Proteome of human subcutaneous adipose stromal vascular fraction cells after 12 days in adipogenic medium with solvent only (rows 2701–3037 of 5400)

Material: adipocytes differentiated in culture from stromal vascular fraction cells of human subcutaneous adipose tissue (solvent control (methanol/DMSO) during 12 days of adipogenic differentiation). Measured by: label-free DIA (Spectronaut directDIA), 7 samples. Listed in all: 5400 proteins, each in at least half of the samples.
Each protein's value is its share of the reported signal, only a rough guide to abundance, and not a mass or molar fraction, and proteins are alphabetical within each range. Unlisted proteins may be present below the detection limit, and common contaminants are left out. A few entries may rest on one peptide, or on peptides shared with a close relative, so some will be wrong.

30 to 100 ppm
ACSS2 (Acetyl-coenzyme A synthetase, cytoplasmic); AGFG1 (Arf-GAP domain and FG repeat-containing protein 1); AGO3 (Protein argonaute-3); ALG1 (Chitobiosyldiphosphodolichol beta-mannosyltransferase); APBB1IP (Amyloid beta A4 precursor protein-binding family B member 1-interacting protein); ATP6V0A1 (V-type proton ATPase 116 kDa subunit a 1); C1QTNF5 (Complement C1q tumor necrosis factor-related protein 5); CA2 (Carbonic anhydrase 2); CAMK2G (Calcium/calmodulin-dependent protein kinase type II subunit gamma); CARMIL1 (F-actin-uncapping protein LRRC16A); CASP7 (Caspase-7); CBX1 (Chromobox protein homolog 1); CDH2 (Cadherin-2).
CDK11B (Cyclin-dependent kinase 11B); CDS2 (Phosphatidate cytidylyltransferase 2); CHMP4A (Charged multivesicular body protein 4a); CPSF1 (Cleavage and polyadenylation specificity factor subunit 1); CSNK2A2 (Casein kinase II subunit alpha'); CSTF2 (Cleavage stimulation factor subunit 2); CTSF (Cathepsin F); DAP3 (Small ribosomal subunit protein mS29); DENR (Density-regulated protein); DNHD1 (Dynein heavy chain domain-containing protein 1); ECM1 (Extracellular matrix protein 1); EGFR (Epidermal growth factor receptor); EMC4 (ER membrane protein complex subunit 4).
EML3 (Echinoderm microtubule-associated protein-like 3); EPB41L1 (Band 4.1-like protein 1); FAM162A (Protein FAM162A); FAM241A (Uncharacterized protein FAM241A); FAM98B (Protein FAM98B); FLOT2 (Flotillin-2); FMO3 (Flavin-containing monooxygenase 3); FNDC3B (Fibronectin type III domain-containing protein 3B); GALK2 (N-acetylgalactosamine kinase); GET4 (Golgi to ER traffic protein 4 homolog); GGCT (Gamma-glutamylcyclotransferase); GIPC1 (PDZ domain-containing protein GIPC1); GPR18 (N-arachidonyl glycine receptor).
HABP4 (Intracellular hyaluronan-binding protein 4); HACD2 (Very-long-chain (3R)-3-hydroxyacyl-CoA dehydratase 2); HADH (Hydroxyacyl-coenzyme A dehydrogenase, mitochondrial); HINT2 (Adenosine 5'-monophosphoramidase HINT2); HMGA1 (High mobility group protein HMG-I/HMG-Y); HSPA12A (Heat shock 70 kDa protein 12A); IDH3G (Isocitrate dehydrogenase [NAD] subunit gamma, mitochondrial); IFT27 (Intraflagellar transport protein 27 homolog); IWS1 (Protein IWS1 homolog); LBR (Delta(14)-sterol reductase LBR); MAP2K4 (Dual specificity mitogen-activated protein kinase kinase 4); MCEE (Methylmalonyl-CoA epimerase, mitochondrial); ME3 (NADP-dependent malic enzyme, mitochondrial).
MPI (Mannose-6-phosphate isomerase); MRE11 (Double-strand break repair protein MRE11); MRPL50 (Large ribosomal subunit protein mL50); MSH6 (DNA mismatch repair protein Msh6); MTHFS (5-formyltetrahydrofolate cyclo-ligase); MTREX (Exosome RNA helicase MTR4); NAA25 (N-alpha-acetyltransferase 25, NatB auxiliary subunit); NAA50 (N-alpha-acetyltransferase 50); NDUFA8 (NADH dehydrogenase [ubiquinone] 1 alpha subcomplex subunit 8); NDUFV2 (NADH dehydrogenase [ubiquinone] flavoprotein 2, mitochondrial); NR2F2 (COUP transcription factor 2); NUP155 (Nuclear pore complex protein Nup155); NUP85 (Nuclear pore complex protein Nup85).
PDCD4 (Programmed cell death protein 4); PGGT1B (Geranylgeranyl transferase type-1 subunit beta); PIR (Pirin); PLEKHF1 (Pleckstrin homology domain-containing family F member 1); POFUT1 (GDP-fucose protein O-fucosyltransferase 1); POGLUT2 (Protein O-glucosyltransferase 2); PPP3CC (Serine/threonine-protein phosphatase 2B catalytic subunit gamma isoform); PPP6C (Serine/threonine-protein phosphatase 6 catalytic subunit); PRRX1 (Paired mesoderm homeobox protein 1); PTRHD1 (Putative peptidyl-tRNA hydrolase PTRHD1); RBM12 (RNA-binding protein 12); RNF213 (E3 ubiquitin-protein ligase RNF213); RPS6KA3 (Ribosomal protein S6 kinase alpha-3).
RRP12 (RRP12-like protein); SAFB2 (Scaffold attachment factor B2); SAMHD1 (Deoxynucleoside triphosphate triphosphohydrolase SAMHD1); SCRIB (Protein scribble homolog); SETD7 (Histone-lysine N-methyltransferase SETD7); SGPL1 (Sphingosine-1-phosphate lyase 1); SLC15A4 (Solute carrier family 15 member 4); SLC38A10 (Solute carrier family 38 member 10); SLC67A1 (Solute carrier family 67 member A1); SLTM (SAFB-like transcription modulator); SNRPD1 (Small nuclear ribonucleoprotein Sm D1); SOAT1 (Sterol O-acyltransferase 1); SRR (Serine racemase).
SRSF10 (Serine/arginine-rich splicing factor 10); STAT2 (Signal transducer and activator of transcription 2); STK39 (STE20/SPS1-related proline-alanine-rich protein kinase); STX5 (Syntaxin-5); TNFAIP2 (Tumor necrosis factor alpha-induced protein 2); TRADD (Tumor necrosis factor receptor type 1-associated DEATH domain protein); TSC22D1 (TSC22 domain family protein 1); TTC1 (Tetratricopeptide repeat protein 1); UBE3C (Ubiquitin-protein ligase E3C); UBE4A (Ubiquitin conjugation factor E4 A); URM1 (Ubiquitin-related modifier 1); VAMP5 (Vesicle-associated membrane protein 5); VTI1A (Vesicle transport through interaction with t-SNAREs homolog 1A).
ZNF622 (Cytoplasmic 60S subunit biogenesis factor ZNF622).

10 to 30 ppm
AAK1 (AP2-associated protein kinase 1); ABCA8 (ABC-type organic anion transporter ABCA8); ABCB7 (Iron-sulfur clusters transporter ABCB7, mitochondrial); ACAP2 (Arf-GAP with coiled-coil, ANK repeat and PH domain-containing protein 2); ACTA1 (Actin, alpha skeletal muscle); ADAMTS2 (A disintegrin and metalloproteinase with thrombospondin motifs 2); AGA (N(4)-(beta-N-acetylglucosaminyl)-L-asparaginase); AKR1C2 (Aldo-keto reductase family 1 member C2); AKT1S1 (Proline-rich AKT1 substrate 1); AMDHD2 (N-acetylglucosamine-6-phosphate deacetylase); ANXA3 (Annexin A3); AOC3 (Amine oxidase [copper-containing] 3); APOO (MICOS complex subunit MIC26); APOOL (MICOS complex subunit MIC27); ARHGEF10 (Rho guanine nucleotide exchange factor 10); ARMC8 (Armadillo repeat-containing protein 8); ARMT1 (Damage-control phosphatase ARMT1); ATP6AP1 (V-type proton ATPase subunit S1); BLK (Tyrosine-protein kinase Blk); BNIP1 (Vesicle transport protein SEC20); C11orf54 (Ester hydrolase C11orf54); C11orf96 (Uncharacterized protein C11orf96); C19orf12 (Protein C19orf12); CAB39 (Calcium-binding protein 39); CACNA2D1 (Voltage-dependent calcium channel subunit alpha-2/delta-1); CAP2 (Adenylyl cyclase-associated protein 2); CBS (Cystathionine beta-synthase); CD2BP2 (CD2 antigen cytoplasmic tail-binding protein 2); CERCAM (Inactive glycosyltransferase 25 family member 3); CES1P1 (Putative inactive carboxylesterase 4).
CHMP2B (Charged multivesicular body protein 2b); CISD1 (CDGSH iron-sulfur domain-containing protein 1); CLASP1 (CLIP-associating protein 1); CLUH (Clustered mitochondria protein homolog); CNOT10 (CCR4-NOT transcription complex subunit 10); CNOT3 (CCR4-NOT transcription complex subunit 3); COBLL1 (Cordon-bleu protein-like 1); COG3 (Conserved oligomeric Golgi complex subunit 3); CPD (Carboxypeptidase D); CRABP2 (Cellular retinoic acid-binding protein 2); CTR9 (RNA polymerase-associated protein CTR9 homolog); DAG1 (Dystroglycan 1); DCBLD2 (Discoidin, CUB and LCCL domain-containing protein 2); DERL2 (Derlin-2); DHX30 (ATP-dependent RNA helicase DHX30); DOHH (Deoxyhypusine hydroxylase); DPY19L1 (Protein C-mannosyl-transferase DPY19L1); DTD1 (D-aminoacyl-tRNA deacylase 1); DUT (Deoxyuridine 5'-triphosphate nucleotidohydrolase, mitochondrial); ECE1 (Endothelin-converting enzyme 1); EFEMP2 (EGF-containing fibulin-like extracellular matrix protein 2); EFR3A (Protein EFR3 homolog A); EHBP1 (EH domain-binding protein 1); EIF2AK2 (Interferon-induced, double-stranded RNA-activated protein kinase); ELP3 (Elongator complex protein 3); EMC10 (ER membrane protein complex subunit 10); ENDOG (Endonuclease G, mitochondrial); FAHD1 (Oxaloacetate tautomerase FAHD1, mitochondrial); FAM114A2 (Protein FAM114A2); FECH (Ferrochelatase, mitochondrial).
FKBP15 (FK506-binding protein 15); FKBP5 (Peptidyl-prolyl cis-trans isomerase FKBP5); FNTB (Protein farnesyltransferase subunit beta); FXYD1 (Phospholemman); GALC (Galactocerebrosidase); GALE (UDP-glucose 4-epimerase); GHDC (GH3 domain-containing protein); GJA1 (Gap junction alpha-1 protein); GOLGA2 (Golgin subfamily A member 2); GOLGA4 (Golgin subfamily A member 4); GOLGA5 (Golgin subfamily A member 5); GOLIM4 (Golgi integral membrane protein 4); GPR176 (G-protein coupled receptor 176); HDDC2 (5'-deoxynucleotidase HDDC2); HGSNAT (Heparan-alpha-glucosaminide N-acetyltransferase); HSPA14 (Heat shock 70 kDa protein 14); HSPB8 (Heat shock protein beta-8); HVCN1 (Voltage-gated hydrogen channel 1); ICAM1 (Intercellular adhesion molecule 1); ICMT (Protein-S-isoprenylcysteine O-methyltransferase); IFIT2 (Interferon-induced protein with tetratricopeptide repeats 2); IGLL5 (Immunoglobulin lambda-like polypeptide 5); ISCU (Iron-sulfur cluster assembly enzyme ISCU); ITGA6 (Integrin alpha-6); ITGB3 (Integrin beta-3); JMJD6 (Bifunctional arginine demethylase and lysyl-hydroxylase JMJD6); JPT1 (Jupiter microtubule associated homolog 1); KCTD21 (BTB/POZ domain-containing protein KCTD21); KDSR (3-ketodihydrosphingosine reductase); KIF27 (Kinesin-like protein KIF27).
KIRREL1 (Kin of IRRE-like protein 1); KRT8 (Keratin, type II cytoskeletal 8); LACTB2 (Endoribonuclease LACTB2); LARS2 (Leucine--tRNA ligase, mitochondrial); LCMT1 (Leucine carboxyl methyltransferase 1); LDLR (Low-density lipoprotein receptor); LOXL2 (Lysyl oxidase homolog 2); LRRFIP1 (Leucine-rich repeat flightless-interacting protein 1); LSM5 (U6 snRNA-associated Sm-like protein LSm5); LUC7L3 (Luc7-like protein 3); MACROH2A1 (Core histone macro-H2A.1); MAP1LC3A (Microtubule-associated protein 1 light chain 3 alpha); MAP2K3 (Dual specificity mitogen-activated protein kinase kinase 3); MAP4K5 (Mitogen-activated protein kinase kinase kinase kinase 5); MAPK8IP3 (C-Jun-amino-terminal kinase-interacting protein 3); MIA3 (Transport and Golgi organization protein 1 homolog); MMP2 (72 kDa type IV collagenase); MRPL18 (Large ribosomal subunit protein uL18m); MRPL2 (Large ribosomal subunit protein uL2m); MRPL23 (Large ribosomal subunit protein uL23m); MRPS28 (Small ribosomal subunit protein bS1m); MRPS7 (Small ribosomal subunit protein uS7m); MT-ND4 (NADH-ubiquinone oxidoreductase chain 4); MTMR2 (Phosphatidylinositol-3,5-bisphosphate 3-phosphatase MTMR2); MTMR6 (Phosphatidylinositol-3,5-bisphosphate 3-phosphatase MTMR6); MVD (Diphosphomevalonate decarboxylase); MXRA5 (Matrix-remodeling-associated protein 5); MYCBP (c-Myc-binding protein); MYCBP2 (E3 ubiquitin-protein ligase MYCBP2); MYO9B (Unconventional myosin-IXb).
NDUFA10 (NADH dehydrogenase [ubiquinone] 1 alpha subcomplex subunit 10, mitochondrial); NDUFA5 (NADH dehydrogenase [ubiquinone] 1 alpha subcomplex subunit 5); NEMF (Ribosome quality control complex subunit NEMF); NEU1 (Sialidase-1); NFIC (Nuclear factor 1 C-type); NFU1 (NFU1 iron-sulfur cluster scaffold homolog, mitochondrial); NHERF2 (Na(+)/H(+) exchange regulatory cofactor NHE-RF2); NRF1 (Nuclear respiratory factor 1); NUDT16 (U8 snoRNA-decapping enzyme); NUFIP2 (FMR1-interacting protein NUFIP2); NUP214 (Nuclear pore complex protein Nup214); OR9G9 (Olfactory receptor 9G9); ORMDL3 (ORM1-like protein 3); OSBPL11 (Oxysterol-binding protein-related protein 11); OXA1L (Mitochondrial inner membrane protein OXA1L); P2RX4 (P2X purinoceptor 4); PDP1 ([Pyruvate dehydrogenase [acetyl-transferring]]-phosphatase 1, mitochondrial); PELO (Protein pelota homolog); PIGK (GPI-anchor transamidase); PIK3C2A (Phosphatidylinositol 4-phosphate 3-kinase C2 domain-containing subunit alpha); PLAU (Urokinase-type plasminogen activator); PLCG1 (1-phosphatidylinositol 4,5-bisphosphate phosphodiesterase gamma-1); PLGRKT (Plasminogen receptor (KT)); PLSCR1 (Phospholipid scramblase 1); PMVK (Phosphomevalonate kinase); PODN (Podocan); POGLUT3 (Protein O-glucosyltransferase 3); PPFIA1 (Liprin-alpha-1); PPM1A (Protein phosphatase 1A); PPP1R14B (Protein phosphatase 1 regulatory subunit 14B).
PPP2R5E (Serine/threonine-protein phosphatase 2A 56 kDa regulatory subunit epsilon isoform); PRKD1 (Serine/threonine-protein kinase D1); PRPF31 (U4/U6 small nuclear ribonucleoprotein Prp31); PSMG1 (Proteasome assembly chaperone 1); PTBP3 (Polypyrimidine tract-binding protein 3); PTPRG (Receptor-type tyrosine-protein phosphatase gamma); PXN (Paxillin); RAB27A (Ras-related protein Rab-27A); RAB31 (Ras-related protein Rab-31); RAB43 (Ras-related protein Rab-43); RASA1 (Ras GTPase-activating protein 1); RASA3 (Ras GTPase-activating protein 3); RBM17 (Splicing factor 45); RBM8A (RNA-binding protein 8A); RETSAT (All-trans-retinol 13,14-reductase); RFT1 (Man(5)GlcNAc(2)-PP-dolichol translocation protein RFT1); ROR2 (Tyrosine-protein kinase transmembrane receptor ROR2); RPA2 (Replication protein A 32 kDa subunit); RPL36AL (Ribosomal protein eL42-like); RPLP0P6 (Putative ribosomal protein uL10-like); SDF2L1 (Stromal cell-derived factor 2-like protein 1); SEPHS1 (Selenide, water dikinase 1); SEPHS2 (Selenide, water dikinase 2); SF3B4 (Splicing factor 3B subunit 4); SIAE (Sialate O-acetylesterase); SLC12A2 (Solute carrier family 12 member 2); SLC1A4 (Neutral amino acid transporter A); SLC25A10 (Mitochondrial dicarboxylate carrier); SLC27A1 (Long-chain fatty acid transport protein 1); SLC27A4 (Long-chain fatty acid transport protein 4).
SLIT3 (Slit homolog 3 protein); SMAD2 (Mothers against decapentaplegic homolog 2); SMARCE1 (SWI/SNF-related matrix-associated actin-dependent regulator of chromatin subfamily E member 1); SNRPC (U1 small nuclear ribonucleoprotein C); SNX27 (Sorting nexin-27); SNX4 (Sorting nexin-4); SPCS1 (Signal peptidase complex subunit 1); SPON1 (Spondin-1); SQLE (Squalene monooxygenase); SQSTM1 (Sequestosome-1); SSH3 (Protein phosphatase Slingshot homolog 3); STARD3NL (STARD3 N-terminal-like protein); STARD5 (StAR-related lipid transfer protein 5); TAF15 (TATA-binding protein-associated factor 2N); TANC1 (Protein TANC1); TAOK1 (Serine/threonine-protein kinase TAO1); TAOK3 (Serine/threonine-protein kinase TAO3); TCAF1 (TRPM8 channel-associated factor 1); THUMPD1 (THUMP domain-containing protein 1); TK2 (Thymidine kinase 2, mitochondrial); TMBIM1 (Protein lifeguard 3); TMBIM6 (Bax inhibitor 1); TMEM106B (Transmembrane protein 106B); TMEM14C (Transmembrane protein 14C); TMEM47 (Transmembrane protein 47); TMX2 (Thioredoxin-related transmembrane protein 2); TNPO3 (Transportin-3); TP53BP1 (TP53-binding protein 1); TRAPPC12 (Trafficking protein particle complex subunit 12); TRIM21 (E3 ubiquitin-protein ligase TRIM21).
TRIM3 (Tripartite motif-containing protein 3); TRMT1 (tRNA (guanine(26)-N(2))-dimethyltransferase); TSR1 (Pre-rRNA-processing protein TSR1 homolog); TTC28 (Tetratricopeptide repeat protein 28); TTN (Titin); TUBA1C (Tubulin alpha-1C chain); UBE2D1 (Ubiquitin-conjugating enzyme E2 D1); UBE2H (Ubiquitin-conjugating enzyme E2 H); UBQLN2 (Ubiquilin-2); UBTF (Nucleolar transcription factor 1); UBXN2A (UBX domain-containing protein 2A); USE1 (Vesicle transport protein USE1); USP8 (Ubiquitin carboxyl-terminal hydrolase 8); VAMP7 (Vesicle-associated membrane protein 7); VCPIP1 (Deubiquitinating protein VCPIP1); VPS13C (Intermembrane lipid transfer protein VPS13C); VPS36 (Vacuolar protein-sorting-associated protein 36); VPS39 (Vam6/Vps39-like protein); VWF (von Willebrand factor); WBP2 (WW domain-binding protein 2); YTHDC1 (YTH domain-containing protein 1); YTHDF1 (YTH domain-containing family protein 1).